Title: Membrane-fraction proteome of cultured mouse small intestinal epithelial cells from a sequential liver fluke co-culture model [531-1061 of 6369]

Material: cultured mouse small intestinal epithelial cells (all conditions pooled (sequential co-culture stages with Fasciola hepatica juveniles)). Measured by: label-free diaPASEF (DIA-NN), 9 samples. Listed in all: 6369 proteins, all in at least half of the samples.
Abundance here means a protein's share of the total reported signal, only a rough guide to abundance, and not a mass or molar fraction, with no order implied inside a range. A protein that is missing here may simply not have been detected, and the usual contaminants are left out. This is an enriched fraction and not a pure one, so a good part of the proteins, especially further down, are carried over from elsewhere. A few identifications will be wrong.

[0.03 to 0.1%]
- Acaa2; known location: mitochondrion
- Acad9; known location: mitochondrion
- Actbl2; known location: cytoplasm and cytoskeleton
- Actg2; known location: cytoplasm and cytoskeleton
- Actr2; known location: cytoplasm and cytoskeleton
- Aldh6a1; known location: mitochondrion
- Ano6; known location: cell membrane
- Anxa5
- Arf6; known location: cytoplasm and cytosol
- Arpc5; known location: cytoplasm and cytoskeleton
- Arsa; known location: endoplasmic reticulum and lysosome
- Atp5mg; known location: mitochondrion
- Atp5mk; known location: mitochondrion
- Atp6v0d1; known location: membrane and lysosome
- Bclaf1; known location: cytoplasm and nucleus
- Bpnt2; known location: Golgi
- Capza1; known location: cytoplasm and cytoskeleton
- Cct5; known location: cytoplasm and cytoskeleton
- Celf1; known location: nucleus and cytoplasm
- Clpp; known location: mitochondrion
- Coa3; known location: mitochondrion
- Colgalt1; known location: endoplasmic reticulum
- Coro1c; known location: cell membrane and cell projection
- Cox5a; known location: mitochondrion
- Ctla2a; known location: secreted
- Cyp51a1; known location: endoplasmic reticulum and microsome membrane
- Dglucy; known location: mitochondrion
- Dnaja3; known location: mitochondrion and cytoplasm
- Dnajb11; known location: endoplasmic reticulum
- Dynlrb1; known location: cytoplasm and cytoskeleton
- Echs1; known location: mitochondrion
- Eif4a1; known location: cytoplasm and perinuclear region
- Eng; known location: cell membrane
- Epb41l2; known location: cytoplasm and cytoskeleton
- Etfdh; known location: mitochondrion
- Fdx1; known location: mitochondrion
- Flnc; known location: cytoplasm and membrane
- Gatd3; known location: mitochondrion
- Glg1; known location: cell membrane and Golgi
- Gna11; known location: cell membrane and cytoplasm
- H6pd; known location: endoplasmic reticulum
- Hadh; known location: mitochondrion and nucleus
- Hmgb1; known location: nucleus and cytoplasm
- Hnrnpa0; known location: nucleus
- Hnrnpd; known location: nucleus and cytoplasm
- Hnrnpul2; known location: nucleus
- Hsd17b10; known location: mitochondrion
- Hspa4; known location: cytoplasm
- Itga6; known location: cell membrane
- Kars1; known location: cytoplasm and cytosol
- Khdrbs1; known location: nucleus and cytoplasm
- Lamb1; known location: secreted and extracellular space
- Lmna; known location: nucleus and nucleoplasm
- Man2a1; known location: Golgi
- Marcks; known location: cell membrane and cytoplasm
- Me2; known location: mitochondrion
- Mfge8; known location: membrane and secreted
- Mgst2; known location: endoplasmic reticulum and microsome membrane
- Minpp1; known location: endoplasmic reticulum and secreted
- Mrps16; known location: mitochondrion
- Mrps34; known location: mitochondrion
- Mta2; known location: nucleus
- Myo1c; known location: cytoplasm and nucleus
- Nln; known location: mitochondrion and cytoplasm
- Nop2; known location: nucleus and nucleolus
- Nop58; known location: nucleus and nucleolus
- Nt5dc3
- Nup155; known location: nucleus and nuclear pore complex
- Ociad1; known location: endosome
- Ostc; known location: endoplasmic reticulum and membrane
- Pcbp2; known location: nucleus and cytoplasm
- Pgs1; known location: mitochondrion
- Plod3; known location: rough endoplasmic reticulum and endoplasmic reticulum
- Poldip2; known location: mitochondrion and nucleus
- Prpf19; known location: nucleus and nucleoplasm
- Prpf8; known location: nucleus
- Psma4; known location: cytoplasm and nucleus
- Psma7; known location: cytoplasm and nucleus
- Ptbp1; known location: nucleus
- Rab4b; known location: cell membrane and early endosome membrane
- Raet1a; known location: cell membrane
- Raly; known location: nucleus
- Rars1; known location: cytoplasm and cytosol
- Rbbp7; known location: nucleus
- Rbm3; known location: nucleus and cytoplasm
- Rcn1; known location: endoplasmic reticulum
- Rhob; known location: late endosome membrane and cell membrane
- Rpl36a; known location: cytoplasm
- Rpl5; known location: cytoplasm and nucleus
- Rps23; known location: cytoplasm and cytosol
- Rras2; known location: cell membrane and Golgi
- Ruvbl1; known location: nucleus and nucleoplasm
- Sap18; known location: nucleus and cytoplasm
- Sec61a1; known location: endoplasmic reticulum
- Septin2; known location: cytoplasm and cytoskeleton
- Sf3b1; known location: nucleus
- Sf3b2; known location: nucleus
- Sfpq; known location: nucleus and cytoplasm
- Sigmar1; known location: nucleus and cytoplasmic vesicle
- Slc25a11; known location: mitochondrion
- Snd1; known location: cytoplasm and nucleus
- Snrpa; known location: nucleus
- Spcs2; known location: endoplasmic reticulum
- Stab1; known location: membrane
- Stoml2; known location: cell membrane and mitochondrion
- Stx7; known location: early endosome membrane
- Suclg1; known location: mitochondrion
- Suclg2; known location: mitochondrion
- Taf6l; known location: nucleus
- Tcp1; known location: cytoplasm and cytosol
- Tecr; known location: endoplasmic reticulum
- Timm44; known location: mitochondrion
- Tjp1; known location: cell membrane and cell junction
- Tkt
- Tm9sf4; known location: membrane and Golgi
- Tmem109; known location: nucleus and endoplasmic reticulum
- Tmem14c; known location: mitochondrion
- Tmem167a; known location: Golgi
- Tmx4; known location: nucleus and endoplasmic reticulum
- Tomm40; known location: mitochondrion
- Tomm70; known location: mitochondrion
- Tpd52l2
- Tpm2; known location: cytoplasm and cytoskeleton
- Vapa; known location: endoplasmic reticulum and cell membrane
- Vapb; known location: endoplasmic reticulum
- Vma21; known location: endoplasmic reticulum and cytoplasmic vesicle
- Ybx1; known location: cytoplasm and nucleus
- Ywhae; known location: nucleus and cytoplasm
- Zmpste24; known location: endoplasmic reticulum and nucleus

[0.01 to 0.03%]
- Acaa1a; known location: peroxisome
- Acaa1b/Acaa1a; known location: peroxisome
- Acadm; known location: mitochondrion
- Acadsb; known location: mitochondrion
- Acadvl; known location: mitochondrion
- Acin1; known location: nucleus and nucleoplasm
- Acly; known location: cytoplasm and cytosol
- Acot2; known location: mitochondrion
- Acot7; known location: cytoplasm and cytosol
- Acox1; known location: peroxisome
- Acsl5; known location: mitochondrion and endoplasmic reticulum
- Actr3; known location: cytoplasm and cytoskeleton
- Adam17; known location: cell membrane and secreted
- Adam9; known location: cell membrane
- Adamts4; known location: secreted and extracellular space
- Adgrf5; known location: cell membrane
- Adgrg1; known location: cell membrane and secreted
- Adpgk; known location: secreted
- Ak4; known location: mitochondrion
- Akap12; known location: cytoplasm and cytoskeleton
- Akr1b10
- Akr1b8; known location: cytoplasm
- Aldh4a1; known location: mitochondrion
- Aldh9a1; known location: cytoplasm and cytosol
- Alyref; known location: nucleus and cytoplasm
- Apmap; known location: membrane
- Arhgdia; known location: cytoplasm
- Arl6ip1; known location: endomembrane system and endoplasmic reticulum
- Arpc1b; known location: cytoplasm and cytoskeleton
- Arpc2; known location: cytoplasm and cytoskeleton
- Asah1; known location: lysosome and secreted
- Asah2; known location: cell membrane and membrane raft
- Atp1b3; known location: apical cell membrane and basolateral cell membrane
- Atp6v0a1; known location: cytoplasmic vesicle and clathrin-coated vesicle membrane
- Atp6v1a; known location: cytoplasm and cytosol
- Atp6v1e1; known location: apical cell membrane and cytoplasmic vesicle
- B2m; known location: secreted
- Bak1; known location: mitochondrion
- Bcam; known location: cell membrane
- Bcap31; known location: endoplasmic reticulum
- Bcl2l13; known location: mitochondrion
- Bsg; known location: cell membrane and photoreceptor inner segment
- Bub3; known location: nucleus and chromosome
- Bzw2; known location: cytoplasm
- Cbx5; known location: nucleus and chromosome
- Cd151; known location: cell membrane
- Cd47; known location: cell membrane
- Cd63; known location: cell membrane and lysosome
- Cd81; known location: cell membrane and basolateral cell membrane
- Cept1; known location: endoplasmic reticulum and nucleus
- Cers2; known location: endoplasmic reticulum
- Clic1; known location: nucleus and cytoplasm
- Clptm1; known location: membrane
- Cltb; known location: cytoplasmic vesicle membrane and membrane
- Cnn2
- Copa; known location: cytoplasm and Golgi
- Copb1; known location: cytoplasm and Golgi
- Copb2; known location: cytoplasm and cytosol
- Coro1b; known location: cytoplasm and cytoskeleton
- Cox7a2; known location: mitochondrion
- Cpq; known location: endoplasmic reticulum and Golgi
- Cpsf3; known location: nucleus
- Cpsf6; known location: nucleus and nucleoplasm
- Cpt1a; known location: mitochondrion
- Cpt2; known location: mitochondrion
- Cr1l; known location: membrane
- Creld1; known location: membrane
- Creld2; known location: endoplasmic reticulum
- Crtap; known location: secreted and extracellular space
- Ctnnbl1; known location: nucleus
- Ctsz; known location: lysosome
- Cul1
- Cyc1; known location: mitochondrion
- Cycs; known location: mitochondrion
- Cyp20a1; known location: membrane
- D1Pas1/Ddx3y/Ddx3x
- Dab2; known location: cytoplasmic vesicle and clathrin-coated vesicle membrane
- Dap3; known location: mitochondrion
- Dars1; known location: cytoplasm
- Dazap1; known location: cytoplasm and nucleus
- Dctn2; known location: cytoplasm and cytoskeleton
- Ddb1; known location: cytoplasm and nucleus
- Ddx1; known location: nucleus and cytoplasm
- Ddx17; known location: nucleus and nucleolus
- Ddx23
- Ddx39b; known location: nucleus and cytoplasm
- Ddx42; known location: cytoplasm and nucleus
- Ddx6; known location: cytoplasm and p-body
- Decr1; known location: mitochondrion
- Dek; known location: nucleus
- Derl1; known location: endoplasmic reticulum
- Derl2; known location: endoplasmic reticulum
- Dhcr24; known location: endoplasmic reticulum and Golgi
- Dhrs1; known location: endoplasmic reticulum
- Dhx15; known location: nucleus and nucleolus
- Dkc1; known location: nucleus and nucleolus
- Dnaja2; known location: membrane
- Dnajc10; known location: endoplasmic reticulum
- Dnajc3; known location: endoplasmic reticulum
- Dpysl3; known location: cytoplasm and cell projection
- Dync1h1; known location: cytoplasm and cytoskeleton
- Ech1; known location: mitochondrion and peroxisome
- Edc4; known location: cytoplasm and p-body
- Eftud2; known location: nucleus
- Ehd1; known location: recycling endosome membrane and early endosome membrane
- Ehd2; known location: cell membrane and membrane
- Ehd4; known location: early endosome membrane and recycling endosome membrane
- Ei24; known location: nucleus and cytoplasm
- Eif2s1; known location: cytoplasm and stress granule
- Eif3a; known location: cytoplasm and cytoskeleton
- Eif3b; known location: cytoplasm and stress granule
- Eif3c; known location: cytoplasm
- Eif3e; known location: cytoplasm and nucleus
- Eif3k; known location: nucleus and cytoplasm
- Eif3l; known location: cytoplasm
- Eif4a3; known location: nucleus and cytoplasm
- Eif4g1; known location: cytoplasm and nucleus
- Eif5a; known location: cytoplasm and nucleus
- Emc3; known location: endoplasmic reticulum
- Emc8; known location: endoplasmic reticulum
- Emd; known location: nucleus
- Endod1; known location: secreted
- Enpp4; known location: cell membrane
- Entpd1; known location: membrane and caveola
- Eogt; known location: endoplasmic reticulum
- Epha2; known location: cell membrane and cell projection
- Ephb4; known location: cell membrane
- Eprs1; known location: cytoplasm and cytosol
- Erlin2; known location: endoplasmic reticulum
- Esyt2; known location: cell membrane and endoplasmic reticulum
- Ewsr1; known location: nucleus and cytoplasm
- Faf2; known location: cytoplasm and lipid droplet
- Fam136a
- Fam177a1
- Fam3c; known location: secreted and cytoplasmic vesicle
- Fis1; known location: mitochondrion and peroxisome
- Fkbp1a; known location: cytoplasm and cytosol
- Fscn1; known location: cytoplasm and cytosol
- Fstl1; known location: secreted
- Ftl1; known location: cytoplasm and cytoplasmic vesicle
- Fubp1; known location: nucleus
- Fxr1; known location: cytoplasm and cytoplasmic ribonucleoprotein granule
- Galnt2; known location: Golgi and secreted
- Gar1; known location: nucleus and nucleolus
- Gba1; known location: lysosome
- Gcdh; known location: mitochondrion
- Gcsh; known location: mitochondrion
- Gdpd1; known location: cytoplasm and membrane
- Ggta1; known location: Golgi
- Ghitm; known location: mitochondrion
- Gnai3; known location: cytoplasm and cell membrane
- Gng2; known location: cell membrane
- Gng5; known location: cell membrane
- Gorasp2; known location: Golgi and endoplasmic reticulum
- Gsto1; known location: cytoplasm and cytosol
- Gstp1; known location: cytoplasm and mitochondrion
- H2-D1; known location: membrane
- H60b; known location: cell membrane
- Hdhd3
- Hint2; known location: mitochondrion
- Hk2; known location: mitochondrion and cytoplasm
- Hnrnpdl; known location: nucleus and cytoplasm
- Hnrnph2; known location: nucleus and nucleoplasm
- Hsd17b4; known location: peroxisome
- Hspa12a/Hspa12b; known location: cytoplasm and nucleus
- Hspa12b
- Hspa13; known location: microsome and endoplasmic reticulum
- Hsph1; known location: cytoplasm and nucleus
- Ier3ip1; known location: endoplasmic reticulum
- Ilf2; known location: nucleus and nucleolus
- Ilf3; known location: nucleus and nucleolus
- Ilvbl; known location: endoplasmic reticulum
- Inf2; known location: cytoplasm and perinuclear region
- Irgm1; known location: Golgi and cell membrane
- Itgb4; known location: cell membrane and cell junction
- Jup; known location: cell junction and adherens junction
- Kdm1a; known location: nucleus and chromosome
- Kdsr; known location: endoplasmic reticulum
- Khsrp; known location: nucleus and cytoplasm
- Kpna3; known location: cytoplasm and nucleus
- Kpna4; known location: cytoplasm and nucleus
- Krt20
- Krt8; known location: cytoplasm and nucleus
- Lamc1; known location: secreted and extracellular space
- Lamtor1; known location: lysosome and late endosome membrane
- Lamtor2; known location: late endosome membrane and lysosome
- Lasp1; known location: cytoplasm and cell cortex
- Lbr; known location: nucleus and cytoplasm
- Letm1; known location: mitochondrion
- Lgals9; known location: cytoplasm and nucleus
- Lnpep; known location: cell membrane and endomembrane system
- Lpcat3; known location: endoplasmic reticulum
- Lrpap1; known location: rough endoplasmic reticulum lumen and endoplasmic reticulum
- Lrrc32; known location: cell membrane and cell surface
- Lsm4; known location: nucleus
- Ltc4s; known location: nucleus and endoplasmic reticulum
- Ly6c1; known location: cell membrane
- Lyrm4; known location: mitochondrion and nucleus
- Macf1; known location: cytoplasm and cytoskeleton
- Mapk1; known location: cytoplasm and cytoskeleton
- Mbnl2; known location: nucleus and cytoplasm
- Mcu; known location: mitochondrion
- Mest; known location: endoplasmic reticulum
- Mgat2; known location: Golgi
- Mipep; known location: mitochondrion
- Mix23
- Mmut; known location: mitochondrion and cytoplasm
- Mob4; known location: cytoplasm and perinuclear region
- Mrpl11; known location: mitochondrion
- Mrpl17; known location: mitochondrion
- Mrpl18; known location: mitochondrion
- Mrpl28; known location: mitochondrion
- Mrpl38; known location: mitochondrion
- Mrps17; known location: mitochondrion
- Mrps22; known location: mitochondrion
- Mrps23; known location: mitochondrion
- Mrps24; known location: mitochondrion
- Mrps25; known location: mitochondrion
- Mrps27; known location: cytoplasm and mitochondrion
- Mrps7; known location: mitochondrion
- Mtarc2; known location: mitochondrion and peroxisome
- Mtatp8; known location: mitochondrion
- Mthfd1; known location: cytoplasm
- Mtx1; known location: mitochondrion
- Myef2; known location: nucleus
- Nat10; known location: nucleus and nucleolus
- Nceh1; known location: cell membrane and microsome
- Ncln; known location: endoplasmic reticulum
- Ndufa10; known location: mitochondrion
- Ndufa13; known location: mitochondrion and nucleus
- Ndufs2; known location: mitochondrion
- Ndufv1; known location: mitochondrion
- Ndufv2; known location: mitochondrion
- Nid1; known location: secreted and extracellular space
- Nolc1; known location: nucleus and nucleolus
- Nomo1; known location: endoplasmic reticulum
- Nsf; known location: cytoplasm
- Nudt21; known location: nucleus and cytoplasm
- Nufip2; known location: nucleus and cytoplasm
- Numa1; known location: nucleus and nucleoplasm
- Nup133; known location: nucleus and nuclear pore complex
- Nup160; known location: nucleus and nuclear pore complex
- Nup50; known location: nucleus and nuclear pore complex
- Odr4; known location: membrane
- Opa1; known location: mitochondrion
- Pabpn1; known location: cytoplasm and nucleus
- Pafah1b1; known location: cytoplasm and cytoskeleton
- Paics
- Palm; known location: cell membrane and cell projection
- Pcca; known location: mitochondrion
- Pccb; known location: mitochondrion
- Pcna; known location: nucleus
- Pcyox1l; known location: secreted
- Pdcd6ip; known location: cytoplasm and cytosol
- Pdlim1; known location: cytoplasm and cytoskeleton
- Pgam1
- Phgdh
- Pik3c2a; known location: cell membrane and cytoplasmic vesicle
- Plbd2; known location: lysosome
- Plin2; known location: membrane and lipid droplet
- Plpp2; known location: membrane and cell membrane
- Plpp3; known location: cell membrane and basolateral cell membrane
- Plscr1; known location: cell membrane and nucleus
- Plscr3; known location: mitochondrion and nucleus
- Pml; known location: nucleus and nucleoplasm
- Pofut1; known location: endoplasmic reticulum
- Pofut2; known location: endoplasmic reticulum and Golgi
- Pon3; known location: secreted and extracellular space
- Ppig; known location: nucleus
- Ppp1cb; known location: cytoplasm and nucleus
- Ppp2cb/Ppp2ca; known location: cytoplasm and nucleus
- Ppt1; known location: lysosome and secreted
- Praf2; known location: endosome membrane
- Prkaca/Prkacb; known location: cytoplasm and cell membrane
- Prkcd; known location: cytoplasm and perinuclear region
- Prmt1; known location: nucleus and nucleoplasm
- Prnp; known location: cell membrane and Golgi
- Psma1; known location: cytoplasm and nucleus
- Psma5; known location: cytoplasm and nucleus
- Psma6; known location: cytoplasm and nucleus
- Psmb1; known location: cytoplasm and nucleus
- Psmb2; known location: cytoplasm and nucleus
- Psmb7; known location: cytoplasm and nucleus
- Psmc1; known location: cytoplasm and nucleus
- Psmc2; known location: cytoplasm
- Psmd13
- Psmd14
- Psmd3
- Psmd6
- Psmd8
- Ptcd3; known location: mitochondrion
- Ptges3; known location: cytoplasm
- Puf60; known location: nucleus
- Qki; known location: cytoplasm and nucleus
- Rab11fip5; known location: cytoplasm and recycling endosome membrane
- Rab23; known location: cell membrane and cytoplasm
- Rab5b; known location: cell membrane and early endosome membrane
- Rab8b; known location: cell membrane and cytoplasmic vesicle
- Ralb; known location: cell membrane and midbody
- Ranbp2; known location: nucleus and nuclear pore complex
- Rangap1; known location: cytoplasm and nucleus
- Rap2b; known location: recycling endosome membrane
- Rbm14; known location: nucleus and nucleolus
- Rbm39; known location: nucleus
- Rbmxl1; known location: nucleus
- Rcn2; known location: endoplasmic reticulum
- Rexo2; known location: mitochondrion and cytoplasm
- Rps15; known location: cytoplasm
- Rps17; known location: cytoplasm and nucleus
- Rps29; known location: cytoplasm and cytosol
- Rragb/Rraga; known location: cytoplasm and lysosome
- Rrbp1; known location: endoplasmic reticulum
- Rtcb; known location: nucleus and cytoplasm
- Ruvbl2; known location: nucleus and nucleoplasm
- S1pr1; known location: cell membrane and endosome
- Scamp3; known location: membrane
- Scd2/Scd1/Scd3; known location: endoplasmic reticulum and microsome membrane
- Scfd1; known location: cytoplasm and endoplasmic reticulum
- Sdf2l1; known location: endoplasmic reticulum
- Sdhb; known location: mitochondrion
- Sdhd; known location: mitochondrion
- Sec63; known location: endoplasmic reticulum
- Selenof; known location: endoplasmic reticulum
- Sema4c; known location: postsynaptic density membrane and cytoplasmic vesicle
- Septin7; known location: cytoplasm and chromosome
- Septin9; known location: cytoplasm and cytoskeleton
- Serbp1; known location: cytoplasm and nucleus
- Sf3a1; known location: nucleus
- Sf3a3; known location: nucleus
- Sfxn1; known location: mitochondrion
- Sfxn3; known location: mitochondrion
- Shank3; known location: cytoplasm and synapse
- Sil1; known location: endoplasmic reticulum
- Slc12a2; known location: basolateral cell membrane
- Slc12a4; known location: cell membrane
- Slc25a12; known location: mitochondrion
- Slc44a2; known location: cell membrane and mitochondrion
- Smpdl3b; known location: secreted and cell membrane
- Snap23; known location: cell membrane and synapse
- Snrpa1; known location: nucleus
- Snrpc; known location: nucleus
- Spcs1; known location: endoplasmic reticulum
- Spcs3; known location: endoplasmic reticulum
- Spryd4
- Sptb/Sptbn1; known location: cytoplasm and cytoskeleton
- Sptlc2; known location: endoplasmic reticulum
- Srpra; known location: endoplasmic reticulum
- Srprb; known location: endoplasmic reticulum
- Srsf2; known location: nucleus and nucleoplasm
- Srsf5; known location: nucleus
- Srsf9; known location: nucleus
- Ssb; known location: nucleus
- Ssr4; known location: endoplasmic reticulum
- St13; known location: cytoplasm
- Steap2; known location: cell membrane and endosome membrane
- Sting1; known location: endoplasmic reticulum and cytoplasm
- Stom; known location: cell membrane and cytoplasm
- Stx12; known location: endosome membrane and Golgi
- Swap70; known location: cytoplasm and cell membrane
- Taco1; known location: mitochondrion
- Tagln3/Tagln2
- Taldo1; known location: nucleus and cytoplasm
- Tardbp; known location: nucleus and cytoplasm
- Tcaf2; known location: cell membrane
- Tex264; known location: endoplasmic reticulum and cytoplasmic vesicle
- Thbs1; known location: secreted and cell surface
- Thrap3; known location: nucleus and nucleoplasm
- Tjp2; known location: cell junction and adherens junction
- Tmed2; known location: cytoplasmic vesicle membrane and cytoplasmic vesicle
- Tmed7
- Tmlhe; known location: mitochondrion
- Tmod3; known location: cytoplasm and cytoskeleton
- Tnfrsf10b; known location: membrane
- Tnnc2
- Tomm20; known location: mitochondrion
- Tor1aip2; known location: endoplasmic reticulum and nucleus
- Tpr; known location: nucleus and nuclear pore complex
- Tra2b; known location: nucleus
- Tram1; known location: endoplasmic reticulum
- Trappc3; known location: Golgi and endoplasmic reticulum
- Trp53i11; known location: membrane
- Tsfm; known location: mitochondrion
- Tspo; known location: mitochondrion and membrane
- Twf1; known location: cytoplasm and cytoskeleton
- Txn; known location: nucleus and cytoplasm
- Txnl1; known location: cytoplasm and nucleus
- U2af1; known location: nucleus
- Ube2n; known location: nucleus and cytoplasm
- Uqcrb; known location: mitochondrion
- Vcam1; known location: cell membrane and secreted
- Vcl; known location: cell membrane and cell junction
- Vdac3; known location: mitochondrion and membrane
- Vkorc1l1; known location: endoplasmic reticulum
- Vmp1; known location: endoplasmic reticulum and cell membrane
- Vps35; known location: cytoplasm and membrane
- Wdr1; known location: cytoplasm and cytoskeleton
- Yipf4; known location: Golgi
- Yipf5; known location: Golgi and cytoplasmic vesicle
- Yme1l1; known location: mitochondrion
- Ywhag; known location: cytoplasm and cytosol
- Ywhah; known location: cytoplasm
- Zfpl1; known location: Golgi